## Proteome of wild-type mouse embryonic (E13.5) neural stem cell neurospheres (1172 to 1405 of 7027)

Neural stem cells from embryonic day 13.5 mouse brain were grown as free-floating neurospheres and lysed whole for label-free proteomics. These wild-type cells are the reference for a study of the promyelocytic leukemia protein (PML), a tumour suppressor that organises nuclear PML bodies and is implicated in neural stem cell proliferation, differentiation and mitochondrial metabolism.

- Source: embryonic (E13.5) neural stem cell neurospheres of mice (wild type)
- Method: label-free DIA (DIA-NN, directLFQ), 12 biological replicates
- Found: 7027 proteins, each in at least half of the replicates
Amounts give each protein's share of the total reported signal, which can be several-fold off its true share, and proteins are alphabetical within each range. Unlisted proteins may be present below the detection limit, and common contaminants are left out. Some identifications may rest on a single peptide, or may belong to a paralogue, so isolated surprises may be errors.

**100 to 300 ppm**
gene	description
Abhd12	Lysophosphatidylserine lipase ABHD12
Acot13	Acyl-coenzyme A thioesterase 13
Actg1	Actin, cytoplasmic 2
Ak1	Adenylate kinase isoenzyme 1
Ak2	Adenylate kinase 2, mitochondrial
Alad	Delta-aminolevulinic acid dehydratase
Alcam	CD166 antigen
Aldh9a1	4-trimethylaminobutyraldehyde dehydrogenase
Alg2	Alpha-1,3/1,6-mannosyltransferase ALG2
Ankfy1	Rabankyrin-5
Ap3b1	AP-3 complex subunit beta-1
Aqr	RNA helicase aquarius
Arhgap1	Rho GTPase-activating protein 1
Arhgap5	Rho GTPase-activating protein 5
Arhgef2	Rho guanine nucleotide exchange factor 2
Arl8a/Arl8b	ADP-ribosylation factor-like protein 8A
Arpc1b	Actin-related protein 2/3 complex subunit 1B
Atp13a1	Endoplasmic reticulum transmembrane helix translocase
Atp1b3	Sodium/potassium-transporting ATPase subunit beta-3
Atp5mj	ATP synthase F(0) complex subunit j, mitochondrial
Atp5mk	ATP synthase F(0) complex subunit k, mitochondrial
Atp6v1c1	V-type proton ATPase subunit C 1
Atp6v1h	V-type proton ATPase subunit H
Atxn2	Ataxin-2
Bpnt2	Golgi-resident adenosine 3',5'-bisphosphate 3'-phosphatase
Btf3l4	Transcription factor BTF3 homolog 4
Cab39	Calcium-binding protein 39
Cask	Peripheral plasma membrane protein CASK
Ccdc124	Coiled-coil domain-containing protein 124
Ccdc47	PAT complex subunit CCDC47
Cd81	CD81 antigen
Cdk11b	Cyclin-dependent kinase 11B
Cdk4	Cyclin-dependent kinase 4
Cep170	Centrosomal protein of 170 kDa
Cfl2	Cofilin-2
Clptm1	Putative lipid scramblase CLPTM1
Colgalt1	Procollagen galactosyltransferase 1
Coro1b	Coronin-1B
Cox5b	Cytochrome c oxidase subunit 5B, mitochondrial
Cox6b1	Cytochrome c oxidase subunit 6B1
Cpe	Carboxypeptidase E
Cpne3	Copine-3
Cpsf2	Cleavage and polyadenylation specificity factor subunit 2
Cpsf6	Cleavage and polyadenylation specificity factor subunit 6
Cpt2	Carnitine O-palmitoyltransferase 2, mitochondrial
Ctbp1	C-terminal-binding protein 1
Ctnnd2	Catenin delta-2
Cul1	Cullin-1
Cyfip2/Cyfip1	Cytoplasmic FMR1-interacting protein 2
Dap3	Small ribosomal subunit protein mS29
Dbnl	Drebrin-like protein
Dcakd	Dephospho-CoA kinase domain-containing protein
Dclk1	Serine/threonine-protein kinase DCLK1
Dctn4	Dynactin subunit 4
Dhx29	ATP-dependent RNA helicase DHX29
Dip2b	Disco-interacting protein 2 homolog B
Dkc1	H/ACA ribonucleoprotein complex subunit DKC1
Dnajc11	DnaJ homolog subfamily C member 11
Dnajc7	DnaJ homolog subfamily C member 7
Dnajc9	DnaJ homolog subfamily C member 9
Dpysl5	Dihydropyrimidinase-related protein 5
Echdc1	Ethylmalonyl-CoA decarboxylase
Eci1	Enoyl-CoA delta isomerase 1, mitochondrial
Eif2b3	Translation initiation factor eIF2B subunit gamma
Eif3f	Eukaryotic translation initiation factor 3 subunit F
Elac2	Zinc phosphodiesterase ELAC protein 2
Elp3	Elongator complex protein 3
Eno3	Beta-enolase
Exoc4	Exocyst complex component 4
Exoc7	Exocyst complex component 7
Fam162a	Protein FAM162A
Fcho2	F-BAR domain only protein 2
Fhl1	Four and a half LIM domains protein 1
Flii	Protein flightless-1 homolog
Fmr1	Fragile X messenger ribonucleoprotein 1
Ftl1	Ferritin light chain 1
Gna11	Guanine nucleotide-binding protein subunit alpha-11
Gnb2	Guanine nucleotide-binding protein G(I)/G(S)/G(T) subunit beta-2
Gsr	Glutathione reductase, mitochondrial
Gstm6/Gstm1/Gstm7	Glutathione S-transferase Mu 6
Gusb	Beta-glucuronidase
Hacd3	Very-long-chain (3R)-3-hydroxyacyl-CoA dehydratase 3
Hdac2	Histone deacetylase 2
Hexb	Beta-hexosaminidase subunit beta
Hk2/Hk1/Hkdc1	Hexokinase-2
Hspa14	Heat shock 70 kDa protein 14
Hspa1b	Heat shock 70 kDa protein 1B
Idi1	Isopentenyl-diphosphate Delta-isomerase 1
Ipo4	Importin-4
Isoc1	Isochorismatase domain-containing protein 1
Itga7	Integrin alpha-7
Itpa	Inosine triphosphate pyrophosphatase
Khsrp	Far upstream element-binding protein 2
Kif1a	Kinesin-like protein KIF1A
Kif2a	Kinesin-like protein KIF2A
Kif4	Chromosome-associated kinesin KIF4
Kif5c/Kif5a/Kif5b	Kinesin heavy chain isoform 5C
Kifbp	KIF-binding protein
Kpna4/Kpna3	Importin subunit alpha-3
Lancl1	Glutathione S-transferase LANCL1
Larp1	La-related protein 1
Lasp1	LIM and SH3 domain protein 1
Lman2	Vesicular integral-membrane protein VIP36
Lrrc40	Leucine-rich repeat-containing protein 40
Lsm2	U6 snRNA-associated Sm-like protein LSm2
Lsm4	U6 snRNA-associated Sm-like protein LSm4
Ltn1	E3 ubiquitin-protein ligase listerin
Maged2	Melanoma-associated antigen D1
Map7d1	MAP7 domain-containing protein 1
Mapk3	Mitogen-activated protein kinase 3
Mapt	Microtubule-associated protein tau
Med1	Mediator of RNA polymerase II transcription subunit 1
Mif	Macrophage migration inhibitory factor
Mrpl11	Large ribosomal subunit protein uL11m
Mrpl15	Large ribosomal subunit protein uL15m
Mrpl37	Large ribosomal subunit protein mL37
Msi1	RNA-binding protein Musashi homolog 1
Mta1	Metastasis-associated protein MTA1
Mtarc2	Mitochondrial amidoxime reducing component 2
Mtch1	Mitochondrial carrier homolog 1
Mtrex	Exosome RNA helicase MTR4
Mydgf	Myeloid-derived growth factor
Myg1	MYG1 exonuclease
Naa50	N-alpha-acetyltransferase 50
Nadk2	NAD kinase 2, mitochondrial
Nae1	NEDD8-activating enzyme E1 regulatory subunit
Nans	N-acetylneuraminate-9-phosphate synthase
Ncam2	Neural cell adhesion molecule 2
Ncbp1	Nuclear cap-binding protein subunit 1
Ndufb7	NADH dehydrogenase [ubiquinone] 1 beta subcomplex subunit 7
Ndufs5	NADH dehydrogenase [ubiquinone] iron-sulfur protein 5
Nhlrc2	NHL repeat-containing protein 2
Nmt1	Glycylpeptide N-tetradecanoyltransferase 1
Nolc1	Nucleolar and coiled-body phosphoprotein 1
Npl	N-acetylneuraminate lyase
Nrcam	Neuronal cell adhesion molecule
Nudt5	ADP-sugar pyrophosphatase
Nup133	Nuclear pore complex protein Nup133
Nup214	Nuclear pore complex protein Nup214
Nup88	Nuclear pore complex protein Nup88
Oxr1	Oxidation resistance protein 1
Pacsin2	Protein kinase C and casein kinase substrate in neurons protein 2
Paip1	Polyadenylate-binding protein-interacting protein 1
Pak1/Pak3/Pak2	Serine/threonine-protein kinase PAK 1
Pccb	Propionyl-CoA carboxylase beta chain, mitochondrial
Pdcd11	Protein RRP5 homolog
Pgap1	GPI inositol-deacylase
Pigs	GPI-anchor transamidase component PIGS
Pitpnb	Phosphatidylinositol transfer protein beta isoform
Pla2g7	Platelet-activating factor acetylhydrolase
Plcb3	1-phosphatidylinositol 4,5-bisphosphate phosphodiesterase beta-3
Plcg1	1-phosphatidylinositol 4,5-bisphosphate phosphodiesterase gamma-1
Plod3	Multifunctional procollagen lysine hydroxylase and glycosyltransferase LH3
Pnp	Purine nucleoside phosphorylase
Pnpt1	Polyribonucleotide nucleotidyltransferase 1, mitochondrial
Pold1	DNA polymerase delta catalytic subunit
Polr2b	DNA-directed RNA polymerase II subunit RPB2
Ppp1r12a	Protein phosphatase 1 regulatory subunit 12A
Ppp2ca	Serine/threonine-protein phosphatase 2A catalytic subunit alpha isoform
Ppp2r2a	Serine/threonine-protein phosphatase 2A 55 kDa regulatory subunit B alpha isoform
Ppp3ca	Protein phosphatase 3 catalytic subunit alpha
Prkcb	Protein kinase C beta type
Psmb4	Proteasome subunit beta type-4
Psmd4	26S proteasome non-ATPase regulatory subunit 4
Psmd8	26S proteasome non-ATPase regulatory subunit 8
Pspc1	Paraspeckle component 1
Ptges2	Prostaglandin E synthase 2
Ptk2	Focal adhesion kinase 1
Ptpa	Serine/threonine-protein phosphatase 2A activator
Ptpra	Receptor-type tyrosine-protein phosphatase alpha
Ptprf	Receptor-type tyrosine-protein phosphatase F
Purb	Transcriptional regulator protein Pur-beta
Rab18	Ras-related protein Rab-18
Rab1a/Rab1b	Ras-related protein Rab-1A
Rab1b	Ras-related protein Rab-1B
Rab5a	Ras-related protein Rab-5A
Rabgap1	Rab GTPase-activating protein 1
Rala	Ras-related protein Ral-A
Rbbp9	Serine hydrolase RBBP9
Rbm25	RNA-binding protein 25
Rbm26	RNA-binding protein 26
Rbm8a	RNA-binding protein 8A
Rdh11	Retinol dehydrogenase 11
Rfc2	Replication factor C subunit 2
Rfc5	Replication factor C subunit 5
Rpl29	Large ribosomal subunit protein eL29
Rps26	Small ribosomal subunit protein eS26
Rrs1	Ribosome biogenesis regulatory protein homolog
Rsf1	Remodeling and spacing factor 1
Sacm1l	Phosphatidylinositol-3-phosphatase SAC1
Sar1a	Small COPII coat GTPase SAR1A
Sart1	U4/U6.U5 tri-snRNP-associated protein 1
Sccpdh	Saccharopine dehydrogenase-like oxidoreductase
Sf1	Splicing factor 1
Shmt1	Serine hydroxymethyltransferase, cytosolic
Slc25a20	Mitochondrial carnitine/acylcarnitine carrier protein
Slc27a1	Long-chain fatty acid transport protein 1
Smarca1/Smarca5	SWI/SNF-related matrix-associated actin-dependent regulator of chromatin subfamily A member 1
Smarcc1	SWI/SNF complex subunit SMARCC1
Snrpg	Small nuclear ribonucleoprotein G
Snx27	Sorting nexin-27
Sorbs1	Sorbin and SH3 domain-containing protein 1
Sorcs2	VPS10 domain-containing receptor SorCS2
Spr	Sepiapterin reductase
Stk33	Serine/threonine-protein kinase 33
Supt6h	Transcription elongation factor SPT6
Swap70	Switch-associated protein 70
Tdrkh	Tudor and KH domain-containing protein
Tiprl	TIP41-like protein
Tln2	Talin-2
Tmed9	Transmembrane emp24 domain-containing protein 9
Tmx2	Thioredoxin-related transmembrane protein 2
Tp53bp1	TP53-binding protein 1
Trnt1	CCA tRNA nucleotidyltransferase 1, mitochondrial
Tsg101	Tumor susceptibility gene 101 protein
Tubb6	Tubulin beta-6 chain
Txndc5	Thioredoxin domain-containing protein 5
Ube2k	Ubiquitin-conjugating enzyme E2 K
Ube2m	NEDD8-conjugating enzyme Ubc12
Ube2n	Ubiquitin-conjugating enzyme E2 N
Umps	Uridine 5'-monophosphate synthase
Uqcrb	Cytochrome b-c1 complex subunit 7
Usp39	Ubiquitin carboxyl-terminal hydrolase 39
Usp4	Ubiquitin carboxyl-terminal hydrolase 4
Vac14	Protein VAC14 homolog
Vat1	Synaptic vesicle membrane protein VAT-1 homolog
Vbp1	Prefoldin subunit 3
Vps29	Vacuolar protein sorting-associated protein 29
Vwa5a	von Willebrand factor A domain-containing protein 5A
Washc5	WASH complex subunit 5
Xrcc6	X-ray repair cross-complementing protein 6
Zmpste24	CAAX prenyl protease 1 homolog
Znf326	DBIRD complex subunit ZNF326
Znf638	Zinc finger protein 638